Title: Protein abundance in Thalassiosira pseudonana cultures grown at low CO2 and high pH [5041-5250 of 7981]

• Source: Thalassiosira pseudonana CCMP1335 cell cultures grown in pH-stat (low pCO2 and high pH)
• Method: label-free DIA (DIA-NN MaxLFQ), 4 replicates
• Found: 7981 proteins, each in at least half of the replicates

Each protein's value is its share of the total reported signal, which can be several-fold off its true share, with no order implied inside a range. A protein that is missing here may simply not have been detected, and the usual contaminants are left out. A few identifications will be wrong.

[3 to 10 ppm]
• Cdc45 (Cdc45-like protein)
• FCP2 (Uncharacterized protein)
• FCP_2 (Uncharacterized protein)
• MAPKKK (Mitogen activated protein kinase-like protein)
• NTT2 (ADP,ATP carrier protein)
• THAPSDRAFT_10158 (Lon N-terminal domain-containing protein)
• THAPSDRAFT_10515 (Uncharacterized protein)
• THAPSDRAFT_11114 (Peptidyl-prolyl cis-trans isomerase)
• THAPSDRAFT_11283 (SET domain-containing protein)
• THAPSDRAFT_11427 (Phospholipid/glycerol acyltransferase domain-containing protein)
• THAPSDRAFT_11434 (Uncharacterized protein)
• THAPSDRAFT_11490 (Uncharacterized protein)
• THAPSDRAFT_11624 (Pre-mRNA polyadenylation factor Fip1 domain-containing protein)
• THAPSDRAFT_11640 (Uncharacterized protein)
• THAPSDRAFT_11902 (Telomeric single stranded DNA binding POT1/Cdc13 domain-containing protein)
• THAPSDRAFT_12133 (Uncharacterized protein)
• THAPSDRAFT_1216 (Uncharacterized protein)
• THAPSDRAFT_1274 (Uncharacterized protein)
• THAPSDRAFT_1294 (Replication factor A protein 3)
• THAPSDRAFT_13021 (Probable amp deaminase)
• THAPSDRAFT_1397 (Histone acetyltransferase)
• THAPSDRAFT_1463 (Palmitoyltransferase)
• THAPSDRAFT_1533 (Nudix hydrolase domain-containing protein)
• THAPSDRAFT_1543 (Uncharacterized protein)
• THAPSDRAFT_16136 (Peptide chain release factor 1)
• THAPSDRAFT_17585 (non-specific serine/threonine protein kinase)
• THAPSDRAFT_1762 (PRA1 family protein)
• THAPSDRAFT_1943 (HSF-type DNA-binding domain-containing protein)
• THAPSDRAFT_19622 (Trafficking protein particle complex subunit 2)
• THAPSDRAFT_2008 (Uncharacterized protein)
• THAPSDRAFT_20615 (Stomatal closure-related actin-binding protein Ig domain-containing protein)
• THAPSDRAFT_20644 (Uncharacterized protein)
• THAPSDRAFT_20647 (CS domain-containing protein)
• THAPSDRAFT_20675 (WDR59/RTC1-like RING zinc finger domain-containing protein)
• THAPSDRAFT_20742 (Uncharacterized protein)
• THAPSDRAFT_20800 (Xrn1 N-terminal domain-containing protein)
• THAPSDRAFT_20880 (PhoD-like phosphatase metallophosphatase domain-containing protein)
• THAPSDRAFT_2094 (DNA (cytosine-5-)-methyltransferase)
• THAPSDRAFT_21126 (Sulfotransferase domain-containing protein)
• THAPSDRAFT_21190 (SAC3/GANP/THP3 conserved domain-containing protein)
• THAPSDRAFT_21398 (Uncharacterized protein)
• THAPSDRAFT_21444 (Uncharacterized protein)
• THAPSDRAFT_21446 (Selenoprotein T)
• THAPSDRAFT_21530 (Uncharacterized protein)
• THAPSDRAFT_21666 (Chitin-binding type-3 domain-containing protein)
• THAPSDRAFT_21727 (UDENN domain-containing protein)
• THAPSDRAFT_21770 (Pseudouridine synthase RsuA/RluA-like domain-containing protein)
• THAPSDRAFT_21800 (Succinylglutamate desuccinylase/Aspartoacylase catalytic domain-containing protein)
• THAPSDRAFT_22183 (Uncharacterized protein)
• THAPSDRAFT_22280 (Proteasome endopeptidase complex)
• THAPSDRAFT_22318 (Glycosyltransferase family 92 protein)
• THAPSDRAFT_22429 (Uncharacterized protein)
• THAPSDRAFT_22468 (Glycosyl transferase 64 domain-containing protein)
• THAPSDRAFT_22477 (RING-type E3 ubiquitin transferase)
• THAPSDRAFT_22607 (Protein kinase domain-containing protein)
• THAPSDRAFT_22622 (CCT domain-containing protein)
• THAPSDRAFT_22625 (Uncharacterized protein)
• THAPSDRAFT_22943 (Uncharacterized protein)
• THAPSDRAFT_2319 (Uncharacterized protein)
• THAPSDRAFT_23208 (BHLH domain-containing protein)
• THAPSDRAFT_23264 (O-fucosyltransferase family protein)
• THAPSDRAFT_23815 (Uncharacterized protein)
• THAPSDRAFT_23969 (RanBP2-type domain-containing protein)
• THAPSDRAFT_2400 (Major facilitator superfamily (MFS) profile domain-containing protein)
• THAPSDRAFT_24114 (Uncharacterized protein)
• THAPSDRAFT_24157 (Uncharacterized protein)
• THAPSDRAFT_24292 (C3H1-type domain-containing protein)
• THAPSDRAFT_24334 (EXS domain-containing protein)
• THAPSDRAFT_24339 (Misato Segment II tubulin-like domain-containing protein)
• THAPSDRAFT_24497 (Uncharacterized protein)
• THAPSDRAFT_24505 (Pentacotripeptide-repeat region of PRORP domain-containing protein)
• THAPSDRAFT_24514 (Uncharacterized protein)
• THAPSDRAFT_24588 (Protein phosphatase inhibitor 2)
• THAPSDRAFT_24632 (Programmed cell death protein 2 C-terminal domain-containing protein)
• THAPSDRAFT_24777 (Pre-rRNA-processing protein TSR2)
• THAPSDRAFT_24795 (Uncharacterized protein)
• THAPSDRAFT_24827 (Guanylate cyclase domain-containing protein)
• THAPSDRAFT_24883 (PNPLA domain-containing protein)
• THAPSDRAFT_24970 (Major facilitator superfamily (MFS) profile domain-containing protein)
• THAPSDRAFT_2516 (Uncharacterized protein)
• THAPSDRAFT_25171 (DUF1517 domain-containing protein)
• THAPSDRAFT_25233 (Uncharacterized protein)
• THAPSDRAFT_25263 (PNPLA domain-containing protein)
• THAPSDRAFT_25297 (Chorein N-terminal domain-containing protein)
• THAPSDRAFT_2540 (N-acetyltransferase domain-containing protein)
• THAPSDRAFT_25444 (Mannosyltransferase)
• THAPSDRAFT_25446 (protein-serine/threonine phosphatase)
• THAPSDRAFT_25506 (Uncharacterized protein)
• THAPSDRAFT_25517 (SET domain-containing protein)
• THAPSDRAFT_25555 (Uncharacterized protein)
• THAPSDRAFT_2573 (Complex 1 LYR protein domain-containing protein)
• THAPSDRAFT_25806 (Uncharacterized protein)
• THAPSDRAFT_26022 (Mitochondrial import inner membrane translocase subunit tim16)
• THAPSDRAFT_260758 (Tubulin-specific chaperone d)
• THAPSDRAFT_261186 (D-serine dehydratase)
• THAPSDRAFT_261283 (SsrA binding protein)
• THAPSDRAFT_261481 (Alpha-ketoglutarate-dependent dioxygenase FTO)
• THAPSDRAFT_261771 (Adenylate-kinase)
• THAPSDRAFT_261864 (Serine hydrolase domain-containing protein)
• THAPSDRAFT_261895 (GH18 domain-containing protein)
• THAPSDRAFT_2622 (Uncharacterized protein)
• THAPSDRAFT_262395 (GAF domain-containing protein)
• THAPSDRAFT_262501 (Uncharacterized protein)
• THAPSDRAFT_262611 (Rab-GAP TBC domain-containing protein)
• THAPSDRAFT_263010 (ATP dependent DNA ligase 1)
• THAPSDRAFT_263036 (Serine/threonine-protein phosphatase PGAM5, mitochondrial)
• THAPSDRAFT_263374 (fructokinase)
• THAPSDRAFT_263375 (RNA polymerase)
• THAPSDRAFT_263505 (Guanylate cyclase)
• THAPSDRAFT_263565 (Small RNA polymerase)
• THAPSDRAFT_263637 (Gfo/Idh/MocA-like oxidoreductase N-terminal domain-containing protein)
• THAPSDRAFT_263702 (Cobyrinic acid synthase)
• THAPSDRAFT_264023 (RabGAP, TBC domain-containing protein)
• THAPSDRAFT_264321 (protein-serine/threonine phosphatase)
• THAPSDRAFT_264323 (Set-domain-containing protein)
• THAPSDRAFT_264353 (Succinate/fumarate mitochondrial transporter)
• THAPSDRAFT_264804 (Uncharacterized protein)
• THAPSDRAFT_268044 (Uncharacterized protein)
• THAPSDRAFT_268243 (Uncharacterized protein)
• THAPSDRAFT_268248 (Uncharacterized protein)
• THAPSDRAFT_268606 (C-CAP/cofactor C-like domain-containing protein)
• THAPSDRAFT_268669 (Pheophorbide a oxygenase domain-containing protein)
• THAPSDRAFT_268857 (Peptidase C14 caspase domain-containing protein)
• THAPSDRAFT_269159 (dolichyl-phosphate beta-glucosyltransferase)
• THAPSDRAFT_269559 (rRNA-processing protein FYV7)
• THAPSDRAFT_269735 (SAP domain-containing protein)
• THAPSDRAFT_270027 (PPM-type phosphatase domain-containing protein)
• THAPSDRAFT_27686 (Fe2OG dioxygenase domain-containing protein)
• THAPSDRAFT_29322 (Uncharacterized protein)
• THAPSDRAFT_2985 (EF-hand domain-containing protein)
• THAPSDRAFT_30550 (U3 small nucleolar RNA-associated protein 11)
• THAPSDRAFT_30659 (Metallo-beta-lactamase domain-containing protein)
• THAPSDRAFT_30804 (S-adenosylmethionine decarboxylase)
• THAPSDRAFT_3235 (histone deacetylase)
• THAPSDRAFT_3257 (Uncharacterized protein)
• THAPSDRAFT_3341 (Uncharacterized protein)
• THAPSDRAFT_34100 (Uncharacterized protein)
• THAPSDRAFT_34295 (Uncharacterized protein)
• THAPSDRAFT_3452 (Uncharacterized protein)
• THAPSDRAFT_34560 (Prokaryotic-type class I peptide chain release factors domain-containing protein)
• THAPSDRAFT_34975 (DNA replication licensing factor MCM3)
• THAPSDRAFT_3500 (Exostosin GT47 domain-containing protein)
• THAPSDRAFT_3516 (Transport protein particle component)
• THAPSDRAFT_3632 (Transmembrane protein)
• THAPSDRAFT_36477 (ABC transporter domain-containing protein)
• THAPSDRAFT_3734 (Uncharacterized protein)
• THAPSDRAFT_37574 (Peptidyl-prolyl cis-trans isomerase)
• THAPSDRAFT_3797 (Uncharacterized protein)
• THAPSDRAFT_3959 (3-methyl-2-oxobutanoate hydroxymethyltransferase)
• THAPSDRAFT_4249 (Uncharacterized protein)
• THAPSDRAFT_4278 (Uncharacterized protein)
• THAPSDRAFT_4287 (Solute-binding protein family 3/N-terminal domain-containing protein)
• THAPSDRAFT_4349 (Uncharacterized protein)
• THAPSDRAFT_4452 (Uncharacterized protein)
• THAPSDRAFT_4571 (Fe2OG dioxygenase domain-containing protein)
• THAPSDRAFT_4772 (Uncharacterized protein)
• THAPSDRAFT_4961 (Dienelactone hydrolase domain-containing protein)
• THAPSDRAFT_5038 (Uncharacterized protein)
• THAPSDRAFT_5106 (PUB domain-containing protein)
• THAPSDRAFT_5270 (Uncharacterized protein)
• THAPSDRAFT_5415 (Uncharacterized protein)
• THAPSDRAFT_5538 (Sulfotransferase domain-containing protein)
• THAPSDRAFT_5540 (JmjC domain-containing protein)
• THAPSDRAFT_5717 (Transcription factor CBF/NF-Y/archaeal histone domain-containing protein)
• THAPSDRAFT_5942 (AAA domain-containing protein)
• THAPSDRAFT_6164 (Uncharacterized protein)
• THAPSDRAFT_6200 (Uncharacterized protein)
• THAPSDRAFT_6517 (Oxidation resistance protein 1)
• THAPSDRAFT_7435 (Uncharacterized protein)
• THAPSDRAFT_7471 (Uncharacterized protein)
• THAPSDRAFT_7495 (O-fucosyltransferase family protein)
• THAPSDRAFT_7597 (Major facilitator superfamily (MFS) profile domain-containing protein)
• THAPSDRAFT_7723 (Radical SAM core domain-containing protein)
• THAPSDRAFT_7926 (Uncharacterized protein)
• THAPSDRAFT_8395 (Uncharacterized protein)
• THAPSDRAFT_8432 (TAFII55 protein conserved region domain-containing protein)
• THAPSDRAFT_8437 (Na+/K+ ATPase)
• THAPSDRAFT_8672 (NAD(P)-binding domain-containing protein)
• THAPSDRAFT_8733 (Rad4 beta-hairpin domain-containing protein)
• THAPSDRAFT_8824 (Major facilitator superfamily (MFS) profile domain-containing protein)
• THAPSDRAFT_8928 (Uncharacterized protein)
• THAPSDRAFT_8979 (EF-hand domain-containing protein)
• THAPSDRAFT_8995 (Uncharacterized protein)
• THAPSDRAFT_9009 (HMG box domain-containing protein)
• THAPSDRAFT_9097 (Uncharacterized protein)
• THAPSDRAFT_9118 (cyclic pyranopterin monophosphate synthase)
• THAPSDRAFT_921 (RWD domain-containing protein)
• THAPSDRAFT_9449 (Uncharacterized protein)
• THAPSDRAFT_bd1866 (Uncharacterized protein)
• THAPSDRAFT_bd1869 (Post-SET domain-containing protein)
• THAPSDRAFT_bd1878 (Protein unc-45 homolog B)
• THAPS_10819 (Uncharacterized protein)
• THAPS_10832 (Tandem-95 repeat protein)
• THAPS_10992 (Uncharacterized protein)
• THAPS_23496 (Plant heme peroxidase family profile domain-containing protein)
• THAPS_23614 (Uncharacterized protein)
• THAPS_25360 (SAP domain-containing protein)
• THAPS_25375 (GOLD domain-containing protein)
• THAPS_263072 (Poly A polymerase head domain-containing protein)
• THAPS_263310 (Cytosolic alpha-mannosidase)
• THAPS_269210 (Pseudouridine synthase RsuA/RluA-like domain-containing protein)
• THAPS_269276 (Hypothetical RNA binding protein)
• THAPS_269968 (Rhodanese domain-containing protein)
• THAPS_35584 (NAD/GMP synthase domain-containing protein)
• THAPS_41328 (L domain-like protein)
• THAPS_6956 (SP-RING-type domain-containing protein)
• THAPS_6982 (JmjC domain-containing protein)
• THAPS_7094 (Phytoene dehydrogenase, phytoene desaturase and carotenoid isomerase-like protein)
• THAPS_7146 (Ubiquitin-like domain-containing protein)
• top3a (DNA topoisomerase)